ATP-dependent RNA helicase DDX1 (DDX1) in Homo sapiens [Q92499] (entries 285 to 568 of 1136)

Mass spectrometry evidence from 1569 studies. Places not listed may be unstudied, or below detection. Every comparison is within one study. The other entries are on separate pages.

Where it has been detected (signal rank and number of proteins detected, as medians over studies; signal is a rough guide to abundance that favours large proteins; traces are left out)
- retina | rank 380 of 4100 (2 studies, 93 to 660)
- colorectal adenoma | rank 420 of 5200 (2 studies, 420 to 430)
- 451Lu cells | rank 370 of 4000 (1 study)
- 2102Ep cells | rank 330 of 3200 (1 study)
- AML blasts | rank 450 of 5800 (2 studies, 330 to 570)
- kidney tubulointerstitium | rank 490 of 6800 (1 study)
- UPMM2 cells | rank 320 of 3000 (1 study)
- hepatic stellate cells | rank 480 of 6400 (1 study)
- NCI-H23 cells | rank 440 of 5400 (2 studies, 400 to 480)
- LOUCY cells | rank 360 of 3600 (1 study)
- patient-derived tumoroids | rank 490 of 6600 (1 study)
- HEK293 cells | rank 440 of 5400 (53 studies, middle half 290 to 570)
- T-ALL cells | rank 410 of 4800 (2 studies, 250 to 580)
- low-grade serous ovarian cancer cells | rank 350 of 3400 (1 study)
- ovarian tumor | rank 510 of 7300 (3 studies, 320 to 890)
- dermal lymphatic endothelial cells | rank 410 of 4600 (1 study)
- pericytes (Homo sapiens with Human immunodeficiency virus 1 with Severe acute respiratory syndrome coronavirus 2) | rank 480 of 6500 (1 study)
- BeWo b30 cells | rank 380 of 4000 (1 study)
- Panc 10.05 cells | rank 450 of 5500 (1 study)
- SW620 cells | rank 430 of 5000 (6 studies, 280 to 610)
- umbilical cord blood | rank 280 of 2200 (1 study)
- KG-1a cells | rank 470 of 6000 (1 study)
- NCI-H1975 cells | rank 450 of 5500 (2 studies, 300 to 600)
- ovarian carcinoma | rank 400 of 4400 (1 study)
- A1847 cells | rank 400 of 4400 (1 study)
- hippocampal graft (Homo sapiens with Mus musculus) | rank 530 of 7600 (1 study)
- KM12SM cells | rank 500 of 6700 (1 study)
- intestinal epithelial cell monolayers | rank 450 of 5500 (1 study)
- Huh1 cells | rank 470 of 5900 (2 studies, 290 to 640)
- BT-549 cells | rank 470 of 5900 (4 studies, 250 to 1000)
- Mono-Mac-6 cells | rank 480 of 6000 (1 study)
- anterior lens capsule | rank 460 of 5500 (1 study)
- activated CD4+ T cells | rank 360 of 3400 (1 study)
- LNCaP cells | rank 440 of 5000 (8 studies, middle half 280 to 630)
- U-87 MG cells | rank 450 of 5200 (4 studies, 340 to 1200)
- neural stem cells | rank 580 of 8400 (2 studies, 520 to 640)
- HPNE cells | rank 440 of 4900 (1 study)
- A375 cells | rank 470 of 5600 (16 studies, middle half 370 to 600)
- SH-SY5Y cells | rank 530 of 7100 (16 studies, middle half 360 to 680)
- RD cells (Homo sapiens with Enterovirus A71) | rank 320 of 2600 (1 study)
- OV81.2 cells | rank 540 of 7200 (1 study)
- C-28/I2 cells | rank 400 of 3800 (1 study)
- ACHN cells | rank 380 of 3400 (1 study)
- pancreatic β-like cell spheroids | rank 310 of 2400 (1 study)
- bone marrow stromal stem cells | rank 390 of 3700 (1 study)
- decidua | rank 280 of 1900 (1 study)
- aortic endothelial cells | rank 500 of 6100 (2 studies, 390 to 620)
- NB1 cells | rank 590 of 8300 (2 studies, 430 to 750)
- KMS-34 cells | rank 440 of 4700 (1 study)
- VCaP cells | rank 510 of 6300 (2 studies, 360 to 660)
- bronchial epithelial cells (Homo sapiens with Severe acute respiratory syndrome coronavirus 2) | rank 480 of 5400 (1 study)
- urothelial cells (Homo sapiens with BK polyomavirus) | rank 570 of 7500 (1 study)
- H4 neuroglioma cells | rank 380 of 3500 (1 study)
- SK-N-SH cells | rank 380 of 3300 (1 study)
- colorectal cancer organoids | rank 520 of 6200 (3 studies, 140 to 550)
- leukemic stem/progenitor cells | rank 580 of 7800 (1 study)
- KARPAS-45 cells | rank 380 of 3400 (1 study)
- HCC827 cells | rank 440 of 4500 (2 studies, 180 to 710)
- dermal microvascular endothelial cells | rank 540 of 6700 (2 studies, 210 to 870)
- HL-60 cells | rank 450 of 4600 (6 studies, 230 to 1400)
- MCF-7 cells | rank 430 of 4200 (37 studies, middle half 320 to 630)
- ECRF24 cells | rank 380 of 3300 (1 study)
- SK-N-SH cells (Homo sapiens with West Nile virus) | rank 380 of 3200 (1 study)
- brain endothelial cells | rank 610 of 8500 (1 study)
- Flp-In 293 cells | rank 580 of 7700 (1 study)
- hTERT RPE-1 cells | rank 560 of 7100 (3 studies, 230 to 980)
- bronchial epithelial cells (Homo sapiens with Severe acute respiratory syndrome-related coronavirus) | rank 490 of 5400 (1 study)
- RD cells | rank 590 of 7700 (2 studies, 560 to 610)
- bone marrow leukemic blasts | rank 310 of 2200 (1 study)
- mammary xenograft tumor (Homo sapiens with Mus musculus) | rank 600 of 8100 (1 study)
- stem cell-derived islets | rank 460 of 4700 (1 study)
- lung endothelial cells | rank 620 of 8500 (1 study)
- pancreas | rank 400 of 3600 (6 studies, 330 to 760)
- urothelial cells | rank 580 of 7500 (1 study)
- iPSC-derived myoblasts | rank 510 of 5700 (1 study)
- SK-MEL-147 cells | rank 600 of 8000 (1 study)
- regulatory T cells | rank 380 of 3100 (1 study)
- liver endothelial cells | rank 620 of 8400 (1 study)
- THP-1 cells (Homo sapiens with Semliki Forest virus) | rank 480 of 4900 (1 study)
- kidney endothelial cells | rank 630 of 8500 (1 study)
- skin fibroblasts | rank 430 of 3900 (10 studies, middle half 350 to 630)
- coronary artery endothelial cells | rank 430 of 3900 (4 studies, 120 to 590)
- naive pluripotent stem cells | rank 450 of 4300 (1 study)
- ReN-derived astrocytes | rank 330 of 2300 (1 study)
- BxPC-3 cells | rank 400 of 3300 (3 studies, 380 to 400)
- enteroids | rank 540 of 6300 (1 study)
- naive B cells | rank 390 of 3300 (2 studies, 190 to 600)
- placental villi (Homo sapiens with Zika virus) | rank 390 of 3200 (1 study)
- cardiac endothelial cells | rank 630 of 8400 (1 study)
- glomeruli | rank 430 of 3800 (2 studies, 300 to 560)
- pericytes (Homo sapiens with Severe acute respiratory syndrome coronavirus 2) | rank 560 of 6500 (1 study)
- Huh7 cells (Homo sapiens with SARS coronavirus) | rank 550 of 6500 (1 study)
- adipose-derived stem cells | rank 380 of 3100 (1 study)
- diffuse intrinsic pontine glioma cells | rank 350 of 2600 (1 study)
- RPE1 cells | rank 380 of 3000 (5 studies, 330 to 540)
- DKFZ-BT40 cells | rank 520 of 5600 (1 study)
- lung microvascular endothelial cells | rank 470 of 4600 (1 study)
- DU145 cells | rank 540 of 6200 (2 studies, 520 to 560)
- HPDE cells | rank 350 of 2500 (1 study)
- SK-N-SH cells (Homo sapiens with Japanese encephalitis virus) | rank 390 of 3200 (1 study)
- blood outgrowth endothelial cells | rank 640 of 8300 (1 study)
- T-REx-293 cells | rank 580 of 7100 (2 studies, 540 to 630)
- K562 cells | rank 540 of 5900 (24 studies, middle half 410 to 670)
- Ramos cells | rank 470 of 4500 (5 studies, 290 to 1000)
- LM3 cells | rank 510 of 5300 (1 study)
- glioblastoma cells | rank 420 of 3600 (7 studies, 200 to 840)
- CD8+ T cells | rank 360 of 2600 (3 studies, 330 to 580)
- RH36 cells | rank 460 of 4300 (1 study)
- Calu-3 cells (Homo sapiens with Severe acute respiratory syndrome coronavirus 2) | rank 600 of 7400 (4 studies, 300 to 1000)
- iPSC-derived cardiomyocytes | rank 480 of 4600 (8 studies, middle half 410 to 550)
- LX-2 cells | rank 600 of 7300 (2 studies, 520 to 680)
- dental pulp stem cells | rank 460 of 4400 (1 study)
- adipocytes | rank 430 of 3700 (2 studies, 320 to 540)
- ARPE-19 cells | rank 570 of 6600 (2 studies, 300 to 840)
- HaCaT cells | rank 350 of 2500 (9 studies, middle half 310 to 430)
- Expi293F cells | rank 410 of 3400 (1 study)
- HBEC3-KT cells | rank 480 of 4600 (1 study)
- HUVEC | rank 550 of 6000 (7 studies, 250 to 640)
- LP-1 cells | rank 640 of 8100 (1 study)
- BT12 cells | rank 350 of 2400 (1 study)
- BLM cells | rank 630 of 7700 (1 study)
- NCI-H2030 cells | rank 540 of 5600 (2 studies, 380 to 690)
- CD3+ T cells | rank 400 of 3100 (1 study)
- HFF-1 cells (Homo sapiens with Monkeypox virus) | rank 400 of 3000 (1 study)
- hematopoietic stem cells | rank 420 of 3500 (1 study)
- vertebra bone marrow | rank 530 of 5400 (1 study)
- OMM2.5 cells | rank 420 of 3400 (1 study)
- Caki-2 cells | rank 330 of 2100 (2 studies, 270 to 390)
- aortic smooth muscle cells | rank 520 of 5300 (1 study)
- Caco-2 cells | rank 480 of 4500 (7 studies, 270 to 880)
- NCI-H838 cells | rank 400 of 3100 (1 study)
- JHOC-5 cells | rank 600 of 6900 (2 studies, 590 to 600)
- LS174T cells | rank 500 of 4700 (2 studies, 300 to 700)
- HMC3 cells | rank 650 of 8100 (2 studies, 420 to 880)
- HPB-ALL cells | rank 410 of 3200 (1 study)
- endothelial cells | rank 370 of 2700 (2 studies, 170 to 580)
- colon mucosa | rank 440 of 3700 (4 studies, 380 to 540)
- Panc-1 cells | rank 540 of 5600 (8 studies, middle half 430 to 620)
- Kasumi-1 cells | rank 490 of 4500 (3 studies, 410 to 1800)
- OVCAR-3 cells | rank 630 of 7300 (3 studies, 480 to 780)
- pancreatic tumor | rank 520 of 5100 (4 studies, 410 to 800)
- limbal epithelial stem cells | rank 470 of 4100 (1 study)
- breast tumor | rank 440 of 3700 (8 studies, middle half 420 to 500)
- HepAD38 cells | rank 490 of 4400 (1 study)
- U251 cells | rank 540 of 5400 (3 studies, 350 to 720)
- Patu-T cells | rank 390 of 2800 (1 study)
- CCRF-CEM cells | rank 440 of 3600 (1 study)
- right atrium | rank 540 of 5200 (2 studies, 450 to 620)
- air-liquid interface bronchial epithelial cultures (Homo sapiens with Rhinovirus C) | rank 330 of 1900 (1 study)
- 2-cell embryo | rank 580 of 6100 (1 study)
- NIH:OVCAR-3 cells | rank 520 of 4900 (1 study)
- HCT116 cells | rank 530 of 5100 (34 studies, middle half 420 to 750)
- pheochromocytoma cells | rank 450 of 3600 (1 study)
- germinal vesicle oocytes | rank 580 of 6000 (1 study)
- SF188 cells | rank 400 of 2800 (1 study)
- BT-20 cells | rank 590 of 6000 (2 studies, 180 to 990)
- 786-O cells | rank 300 of 1600 (3 studies, 200 to 450)
- brainstem organoids | rank 410 of 3000 (1 study)
- MOLT-16 cells | rank 440 of 3400 (1 study)
- gastric tumor tissue immune cells | rank 310 of 1600 (1 study)
- HSMM-C3 cells | rank 490 of 4100 (1 study)
- AMO-1 cells | rank 480 of 3900 (2 studies, 350 to 610)
- podocytes | rank 400 of 2700 (2 studies, 380 to 410)
- cortical neurons | rank 360 of 2200 (1 study)
- 22Rv1 cells | rank 550 of 5100 (9 studies, middle half 370 to 850)
- SeAx cells | rank 460 of 3500 (1 study)
- MAST109 cells | rank 720 of 8700 (1 study)
- WI-38 cells | rank 390 of 2500 (1 study)
- MO3.13 cells | rank 330 of 1800 (4 studies, 230 to 400)
- metastatic pancreatic ductal adenocarcinoma tumor | rank 650 of 7000 (1 study)
- T24 cells | rank 510 of 4400 (4 studies, 200 to 600)
- Burkitt lymphoma tumor | rank 540 of 4900 (1 study)
- CD4+ T cells | rank 560 of 5200 (4 studies, 250 to 1300)
- glomerulus | rank 340 of 1800 (4 studies, 290 to 420)
- ALL-SIL cells | rank 450 of 3300 (1 study)
- glioblastoma tumor | rank 440 of 3100 (1 study)
- MM.1S cells | rank 590 of 5600 (8 studies, middle half 380 to 690)
- pleura | rank 580 of 5500 (1 study)
- trophectoderm stem cells | rank 430 of 3000 (1 study)
- renal proximal tubular epithelial cells (Homo sapiens with BK polyomavirus) | rank 680 of 7500 (1 study)
- honeycomb cyst airway | rank 470 of 3500 (1 study)
- SCC61 cells | rank 450 of 3300 (1 study)
- ChiPS4 cells | rank 490 of 3900 (1 study)
- Caki-1 cells | rank 370 of 2200 (3 studies, 240 to 430)
- mitral valve | rank 430 of 3000 (1 study)
- iPSC-derived cardiomyocyte differentiation culture | rank 520 of 4400 (1 study)
- lung tumor | rank 550 of 4700 (5 studies, 260 to 920)
- renal proximal tubular epithelial cells | rank 690 of 7500 (1 study)
- breast cell lines | rank 380 of 2300 (1 study)
- paraganglioma | rank 470 of 3500 (1 study)
- nasal epithelium ALI culture | rank 520 of 4300 (1 study)
- WPMY-1 cells | rank 440 of 3100 (1 study)
- MIA PaCa-2 cells | rank 570 of 5100 (13 studies, middle half 380 to 650)
- HepG2 cells | rank 610 of 5800 (21 studies, middle half 410 to 800)
- H1944 cells | rank 410 of 2700 (1 study)
- HEL cells | rank 590 of 5500 (1 study)
- A549-ACE2 cells (Homo sapiens with Severe acute respiratory syndrome-related coronavirus) | rank 600 of 5700 (1 study)
- nasal mucosa | rank 390 of 2400 (2 studies, 190 to 600)
- MFM223 and MDA-MB-231 cells | rank 670 of 6900 (1 study)
- Huh7 xenograft tumor (Homo sapiens with Mus musculus) | rank 530 of 4400 (1 study)
- blastocyst | rank 610 of 5800 (1 study)
- HFF-1 cells | rank 550 of 4700 (4 studies, 390 to 780)
- peripheral blood mononuclear cells | rank 620 of 5900 (5 studies, 140 to 900)
- left ventricle | rank 570 of 5000 (5 studies, 540 to 1200)
- OPM-2 cells | rank 730 of 8100 (1 study)
- pancreatic stellate cells | rank 420 of 2600 (2 studies, 380 to 450)
- SNU-387 cells | rank 640 of 6300 (2 studies, 350 to 940)
- T47D cells | rank 530 of 4300 (8 studies, middle half 340 to 660)
- patient-derived glioblastoma cells | rank 520 of 4100 (1 study)
- brown adipocytes | rank 450 of 3100 (1 study)
- HSB-2 cells | rank 470 of 3300 (1 study)
- HFE cells | rank 330 of 1700 (1 study)
- neuroblastoma cells | rank 420 of 2700 (2 studies, 300 to 540)
- kidney organoids | rank 510 of 3800 (2 studies, 420 to 590)
- proximal tubular epithelial cells | rank 650 of 6400 (1 study)
- bronchial epithelial cells | rank 500 of 3700 (3 studies, 470 to 530)
- SK-OV-3 cells | rank 510 of 3900 (5 studies, 410 to 910)
- OCI-AML3 cells | rank 580 of 5100 (2 studies, 430 to 740)
- HEK293 Flp-In cells | rank 760 of 8400 (1 study)
- left atrium | rank 600 of 5300 (1 study)
- HBLAK cells | rank 410 of 2400 (1 study)
- placental villi | rank 470 of 3200 (1 study)
- cerebellum | rank 510 of 3700 (5 studies, 240 to 2000)
- prostate cancer cells | rank 700 of 7100 (3 studies, 690 to 780)
- Calu-3 cells | rank 720 of 7400 (2 studies, 420 to 1000)
- nasal epithelium ALI culture (Homo sapiens with Severe acute respiratory syndrome coronavirus 2) | rank 550 of 4300 (1 study)
- foreskin fibroblasts | rank 460 of 3000 (3 studies, 380 to 540)
- skin organoid epidermis | rank 700 of 7100 (1 study)
- HT-29 cells | rank 710 of 7100 (6 studies, 400 to 1000)
- H460 cells | rank 580 of 4800 (2 studies, 570 to 580)
- hTERT-BJ-5ta fibroblasts | rank 400 of 2300 (1 study)
- pelvis | rank 620 of 5400 (1 study)
- IGROV1 cells | rank 610 of 5200 (1 study)
- teratoma | rank 500 of 3400 (1 study)
- brain organoids (Homo sapiens with Oropouche virus) | rank 610 of 5200 (1 study)
- astrocytes | rank 540 of 4000 (3 studies, 310 to 540)
- carotid atherosclerotic plaque | rank 470 of 3000 (2 studies, 370 to 560)
- HD-MB03 cells | rank 560 of 4300 (2 studies, 460 to 660)
- AGS cells | rank 620 of 5300 (3 studies, 590 to 770)
- SQ20B cells | rank 490 of 3200 (1 study)
- skin tumor | rank 690 of 6500 (1 study)
- P12-ICHIKAWA cells | rank 500 of 3300 (1 study)
- alveolar type 2 epithelial cells | rank 440 of 2600 (1 study)
- 1411H cells | rank 390 of 2100 (1 study)
- pluripotent stem cells | rank 650 of 5600 (1 study)
- KCNR cells | rank 800 of 8700 (1 study)
- colon | rank 570 of 4300 (9 studies, middle half 560 to 800)
- AC16 cells | rank 690 of 6500 (2 studies, 670 to 720)
- AsPC-1 cells | rank 550 of 4000 (3 studies, 490 to 590)
- HUVEC-CS cells | rank 670 of 5900 (1 study)
- BE(2)-C cells | rank 640 of 5400 (2 studies, 500 to 790)
- MKN cells | rank 410 of 2200 (1 study)
- cerebral cortex | rank 600 of 4600 (6 studies, 490 to 1000)
- iPSC-derived astrocytes | rank 730 of 6800 (4 studies, 390 to 930)
- SCC-25 cells | rank 510 of 3300 (1 study)
- interventricular septum | rank 660 of 5400 (1 study)
- JSQ-3 cells | rank 510 of 3300 (1 study)
- NUGC cells | rank 420 of 2200 (1 study)
- gastric tumor tissue | rank 340 of 1500 (1 study)
- articular chondrocytes | rank 760 of 7200 (1 study)
- neuroepithelial stem cells | rank 510 of 3200 (1 study)
- H1975 cells | rank 500 of 3000 (1 study)
- skull bone marrow | rank 600 of 4300 (1 study)
- femoral artery | rank 550 of 3600 (1 study)
- LPS141 cells | rank 740 of 6600 (1 study)
- pelvis bone marrow | rank 670 of 5500 (1 study)
- A431 cells | rank 720 of 6200 (4 studies, 330 to 850)
- ES-2 cells | rank 640 of 4800 (1 study)
- Huh7 cells | rank 740 of 6500 (14 studies, middle half 580 to 910)
- NCI-H1650 cells | rank 530 of 3300 (1 study)
- Huh7 cells (Homo sapiens with MERS coronavirus) | rank 760 of 6900 (1 study)
- MNT-1 cells | rank 700 of 5800 (2 studies, 620 to 780)
- breast | rank 470 of 2600 (5 studies, 300 to 1400)
- B cells | rank 500 of 2900 (3 studies, 350 to 1400)
- BT40 cells | rank 630 of 4600 (1 study)
- endometrial stromal cells | rank 330 of 1300 (1 study)
- H1299 cells | rank 800 of 7300 (3 studies, 360 to 1300)
- HEK293A cells | rank 620 of 4400 (1 study)
- MCF10A cells | rank 630 of 4500 (10 studies, middle half 500 to 780)
- sensorimotor cortex | rank 530 of 3200 (1 study)
- keratinocytes | rank 600 of 4100 (6 studies, 180 to 1500)
- colon organoids | rank 540 of 3300 (3 studies, 260 to 640)
- prostate tumor xenograft | rank 360 of 1500 (1 study)
- OE19 cells | rank 540 of 3200 (1 study)